# Homo sapiens SLC39A1 (Zinc transporter ZIP1) [Q9NY26]

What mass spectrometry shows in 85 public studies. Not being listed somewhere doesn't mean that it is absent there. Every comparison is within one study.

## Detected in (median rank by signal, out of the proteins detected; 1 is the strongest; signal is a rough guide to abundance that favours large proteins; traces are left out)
• IMR-90 cells [no. 280 of 7500 (1 study)]
• MFM223 and MDA-MB-231 cells [no. 1300 of 6900 (1 study)]
• telencephalic organoids [no. 2900 of 5900 (1 study)]
• hepatic stellate cells [no. 3300 of 6400 (1 study)]
• DU145 cells [no. 3400 of 6200 (2 studies, 2800 to 4000)]
• LM3 cells [no. 3200 of 5300 (1 study)]
• liver sinusoidal endothelial cells [no. 3800 of 6800 (1 study)]
• SK-MEL-147 cells [no. 4100 of 8000 (1 study)]
• LPS141 cells [no. 3800 of 6600 (1 study)]
• BLM cells [no. 4100 of 7700 (1 study)]
• dermal fibroblasts [no. 4000 of 7100 (2 studies, 2500 to 5600)]
• MCF7 cells [no. 3900 of 6600 (3 studies, 2600 to 4300)]
• iPSC-derived astrocytes [no. 3400 of 5200 (1 study)]
• SK-MEL-2 cells [no. 3900 of 6600 (1 study)]
• A549-ACE2 cells (Homo sapiens with Severe acute respiratory syndrome-related coronavirus) [no. 3700 of 5700 (1 study)]
• A549-ACE2 cells [no. 3700 of 5700 (1 study)]
• SaOS-2 cells [no. 4200 of 7000 (1 study)]
• Huh7 cells [no. 4400 of 7600 (3 studies, 2100 to 4800)]
• U2OS cells [no. 4100 of 6700 (3 studies, 3900 to 4200)]
• K562 cells [no. 4100 of 6600 (4 studies, 2800 to 4700)]
• A549-ACE2 cells (Homo sapiens with Severe acute respiratory syndrome coronavirus 2) [no. 3800 of 5700 (1 study)]
• HEK293T cells [no. 4800 of 8600 (3 studies, 4500 to 7000)]
• SK-BR-3 cells [no. 3900 of 5600 (1 study)]
• MIA PaCa-2 cells [no. 4900 of 8600 (1 study)]
• A375 cells [no. 4800 of 8000 (2 studies, 4400 to 5200)]
• MDA-MB-231 cells [no. 5200 of 9500 (2 studies, 4000 to 6500)]
• OV231 cells [no. 4600 of 7200 (1 study)]
• SW620 cells [no. 4400 of 6500 (1 study)]
• trophectoderm-like cells [no. 5100 of 8600 (1 study)]
• Huh7 cells (Homo sapiens with Severe acute respiratory syndrome coronavirus 2) [no. 4900 of 7600 (1 study)]
• WM239A cells [no. 4800 of 7200 (1 study)]
• induced pluripotent stem cells [no. 5000 of 7900 (5 studies, 3100 to 5300)]
• HEK293 cells [no. 5000 of 7400 (4 studies, 4800 to 5600)]
• melanoma cells [no. 5000 of 7400 (1 study)]
• NCI-H1975 cells [no. 5200 of 7900 (1 study)]
• RKO cells [no. 5000 of 7400 (1 study)]
• MCF10A cells [no. 5300 of 8300 (2 studies, 4900 to 5700)]
• A431 cells [no. 5300 of 7900 (1 study)]
• BT-474 cells [no. 5300 of 8000 (2 studies, 3900 to 6800)]
• PSN1 cells [no. 5700 of 8900 (1 study)]
• NCI-H2030 cells [no. 5400 of 7900 (1 study)]
• T-REx-293 cells [no. 5800 of 8900 (1 study)]
• SW1463 cells [no. 5900 of 8600 (1 study)]
• iPSC-derived cardiomyocytes [no. 7600 of 11000 (1 study)]

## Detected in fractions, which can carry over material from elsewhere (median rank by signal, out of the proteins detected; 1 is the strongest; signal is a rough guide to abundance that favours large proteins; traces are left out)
• ARPE-19 cells, late endosomes [no. 210 of 2400 (1 study)]
• IMR-90 cells, insoluble fraction [no. 390 of 7300 (1 study)]
• IMR-90 cells, soluble fraction [no. 410 of 7100 (1 study)]
• HEK293T cells, lysosomes [no. 320 of 2700 (1 study)]
• PC-3 cells, extracellular vesicles [no. 200 of 670 (1 study)]
• A549 cells, late endosomes (Homo sapiens with Influenza A virus) [no. 700 of 7200 (1 study)]
• NLF cells, plasma membrane [no. 570 of 4300 (1 study)]
• IMR-5 cells, plasma membrane [no. 640 of 4500 (1 study)]
• vascular smooth muscle cells, extracellular vesicles [no. 630 of 3900 (1 study)]
• SK-N-AS cells, plasma membrane [no. 740 of 4400 (1 study)]
• SH-SY5Y cells, plasma membrane [no. 800 of 4600 (1 study)]
• ARPE-19 cells, early endosomes [no. 690 of 2600 (1 study)]
• NGP cells, plasma membrane [no. 1200 of 5500 (1 study)]
• NB-EBC1 cells, plasma membrane [no. 1200 of 5000 (1 study)]
• A549 cells, early endosomes (Homo sapiens with Influenza A virus) [no. 2000 of 7400 (1 study)]

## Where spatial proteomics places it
• Golgi apparatus, including endosome and lysosome (UniProt gives cell membrane and endoplasmic reticulum) [HCC827 cells, MCF7 cells, NCI-H322 cells, U251 cells]

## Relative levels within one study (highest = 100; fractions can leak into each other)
• biliary tract cancer cell lines 100, central nervous system cancer cell lines 55, esophagus cancer cell lines 55, autonomic ganglia cancer cell lines 55, down to haematopoietic and lymphoid cancer cell lines 11
• BT-549 cells 100, HCC1569 cells 49, HCC1954 cells 44, HCC70 cells 41, down to SK-BR-3 cells 31
• SUM149PT cells 100, HCC1419 cells 88, HCC1143 cells 86, CAL-51 cells 67, down to MCF7 cells 49
• SK-MEL-3 cells 100, G-361 cells 69, SH-4 cells 60, A375 cells 46, down to RPMI-7951 cells 24
• COG-LL-317 cells 100, 697 cells 94, NALM-16 cells 89, COG-LL-402h cells 86, down to MN-60 cells 39
• SK-N-AS cells 100, HEK293T cells 65, CAL-33 cells 61, Jurkat cells 16
• K562 cells 100, MOLM-16 cells 67, NOMO-1 cells 24
• fractions of MDA-MB-231 cells: small extracellular vesicles 100, blebbisomes 85, motile vesicles 43, large extracellular vesicles 38

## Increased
• Q-VD-OPh vs DMSO vehicle [normal human epidermal keratinocytes cultured from neonatal foreskin]: 17× (n=3)
• gefitinib-resistant HCC827/GR vs parental HCC827 [human HCC827 lung adenocarcinoma cells]: 3.2× (n=3)
• MG132 vs DMSO in cysteine-free medium [human HEK293T cells]: 2.4× (n=4)
• LYSET knockout vs wild type [lysosomes purified from human HEK293T cells]: 2× (n=3)
• simvastatin (25 µM, 48 h) vs vehicle control [human HepG2 cells]: 2.6× (n=3, technical repeats)
• 10 mM FAC vs untreated [human Huh7 hepatoma cells]: 1.5× (n=4)
• 10 mM FAC with copper vs untreated [human Huh7 hepatoma cells]: 1.7× (n=4)
• day 17 of differentiation vs day 0 [human induced pluripotent stem cells differentiated into keratinocytes in culture]: 2× (n=5)
• CDS2 knockout vs control sgRNA [human K562 leukemia cells]: 1.5× (n=4)
• MYLIP knockdown vs non-targeting control [lysosomes isolated by Lyso-IP from human K562 CRISPRi cells (total lysosomal extract)]: 1.6× (n=3)
• ATP6V1E1 knockdown vs non-targeting control [lysosomes isolated by Lyso-IP from human K562 CRISPRi cells (total lysosomal extract)]: 1.4× (n=3)
• 10 nM R1881 vs ethanol vehicle [human LNCaP cells grown in charcoal-stripped serum medium]: 1.8× (n=3)
• CL1-5 cell line vs CL1-0 cell line [membrane proteins from human lung adenocarcinoma cell lines]: 1.5× (n=3)
• A-83-01 vs no inhibitor, both with TGFb [human LX2 hepatic stellate cells]: 1.7× (n=3)
• TGF-β1 (10 days) vs untreated [human MCF10A cells]: 1.6× (n=2)
• PLXNB2 siRNA knockdown vs control siRNA, both as clusters [human MDA-MB-231 breast cancer cells]: 2.9× (n=3)
• ALKAL2 (24 h) vs untreated [human NB1 neuroblastoma cells]: 1.5× (n=2)
• RMC-7977 (168 h) vs DMSO [human PANC-1 pancreatic cancer cells]: 1.5× (n=3)
• chloroquine vs untreated [small extracellular vesicles from human triple-negative breast cancer cells]: 1.8× (n=3)
• chloroquine vs untreated, both in MAP1LC3B knockout [small extracellular vesicles from human triple-negative breast cancer cells]: 1.7× (n=2)
• temozolomide for 3 days vs untreated [human U251 glioblastoma cells under continuous temozolomide treatment]: 1.7× (n=5)
• temozolomide for 6 days vs untreated [human U251 glioblastoma cells under continuous temozolomide treatment]: 2.1× (n=5)
• temozolomide for 10 days vs untreated [human U251 glioblastoma cells under continuous temozolomide treatment]: 1.6× (n=5)
• 1 mM glyoxal (48 h) vs untreated [primary human umbilical vein endothelial cells (HUVEC)]: 1.8× (n=4)

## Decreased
• riboflavin-deficient vs 1 µM riboflavin medium, 96 h [human A375 melanoma cells]: 1.7× (n=5)
• SARS-CoV-2 infection (24 h) vs uninfected [human A549-ACE2 cells]: 1.5× (n=2)
• SARS-CoV-2 infection (24 h) vs mock [human Calu-3 cells]: 2× (n=3)
• embryoid body differentiation vs undifferentiated stem cells [embryoid bodies differentiated from human H9 embryonic stem cells vs human H9 embryonic stem cells]: 1.5× (n=3)
• embryoid body differentiation vs undifferentiated stem cells [embryoid bodies differentiated from human HS980 embryonic stem cells vs human HS980 embryonic stem cells]: 1.4× (n=3)
• COX6B1 knockout vs wild type [human HEK293 cells]: 1.8× (n=3)
• SDHA knockout vs control [human HEK293 cells]: 1.6× (n=3)
• 25 µM mitragynine (24 h) vs DMSO vehicle [human HT-29 colorectal adenocarcinoma cells]: quantified only in vehicle control (n=5)
• 50 µM mitragynine (24 h) vs DMSO vehicle [human HT-29 colorectal adenocarcinoma cells]: 2.7× (n=5)
• replicative senescent vs proliferative [NP-40-insoluble fraction of human IMR90 lung fibroblasts]: 1.6× (n=4)
• replicative senescent vs proliferative, both ATP-supplemented [NP-40-insoluble fraction of human IMR90 lung fibroblasts]: 1.9× (n=4)
• Ngn2-induced neurons (18 days) vs hiPSCs [human hiPSC-derived Ngn2-induced neurons vs human hiPSCs]: 4.8× (n=2)
• day 7 of neuronal induction vs undifferentiated iPSCs [human iPSC-derived cells carrying doxycycline-inducible NGN2, cultured feeder-free]: 3.2× (n=3)
• day 14 of neuronal induction vs undifferentiated iPSCs [human iPSC-derived cells carrying doxycycline-inducible NGN2, cultured feeder-free]: 2.5× (n=3)
• passage 0 vs day 17 of differentiation [human induced pluripotent stem cells differentiated into keratinocytes in culture]: 3.2× (n=5)
• day 3 of neuronal differentiation vs undifferentiated iPSCs [human KOLF2.1J iPSCs differentiated into neurons in culture]: 1.7× (n=5)
• day 7 of neuronal differentiation vs undifferentiated iPSCs [human KOLF2.1J iPSCs differentiated into neurons in culture]: 3.9× (n=5)
• differentiation day 2 (48 h) vs proliferating myoblasts (day -1) [immortalized human KM155C25 skeletal muscle satellite cells]: 1.4× (n=3)
• large cell neuroendocrine carcinoma vs adenocarcinoma [early-stage non-small cell lung cancer tumours]: 1.4× (n=10)
• long-term estrogen-deprived (LTED) vs parental, both serum-starved and unstimulated [human MCF7 breast cancer cells]: 2.1× (n=3)
• tamoxifen-resistant (TAMR) vs parental, both serum-starved and unstimulated [human MCF7 breast cancer cells]: 2.3× (n=3)
• WEHI-092 (6 h) vs DMSO [human MDA-MB-231 breast cancer cells]: 1.5× (n=5)
• ALKAL2 with lorlatinib vs ALKAL2 alone, 24 h [human NB1 neuroblastoma cells]: 1.7× (n=2)
• IFN-γ (24 h) vs no IFN-γ, both with negative control siRNA [human NCI-H1944 lung adenocarcinoma cells]: 1.4× (n=3)
• IFN-γ (48 h) vs no IFN-γ, both with negative control siRNA [human NCI-H1944 lung adenocarcinoma cells]: 1.3× (n=3)
• PC3 prostate cancer cells vs benign RWPE-1 cells, both in MEM [human PC3 prostate cancer cells vs human RWPE-1 benign prostate epithelial cells]: 1.9× (n=3)
• day 60 vs day 40 [intact dorsal forebrain-enriched telencephalic organoids grown from human H9 embryonic stem cells]: 1.4× (n=3)
• 2% DMSO vs N2B27 medium without DMSO [human naive pluripotent stem cells differentiated in 2D culture toward trophectoderm]: 2.2×

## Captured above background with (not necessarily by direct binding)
• GFP-TSPN6 pull-down vs GFP alone [anti-GFP pull-downs from human MCF-7 cells overexpressing GFP-tagged proteins vs anti-GFP pull-downs from human MCF-7 cells overexpressing GFP]: quantified only in GFP-TSPN6 (n=4)

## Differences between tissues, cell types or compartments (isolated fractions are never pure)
• late vs early endosomes, infected without amphotericin B [Homo sapiens A549 cells]: 4.2× higher (n=3)
• membrane/organelle fraction vs cytosol, resting cells [Homo sapiens CD4+ T cells]: 6.9× higher (n=3)
• hepatic stellate cells vs hepatocytes [Homo sapiens]: 4.3× higher (n=3)
• MoVes vs small EVs [extracellular vesicles from human MDA-MB-231 breast cancer cells]: 2.2× lower (n=3)

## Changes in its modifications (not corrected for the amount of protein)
• S137 and/or S140 phosphorylation (Q9NY26): differentiated adipocytes (solvent) vs preadipocytes [differentiated human SGBS adipocytes at day 12 vs human SGBS preadipocytes]: quantified only in solvent (n=4)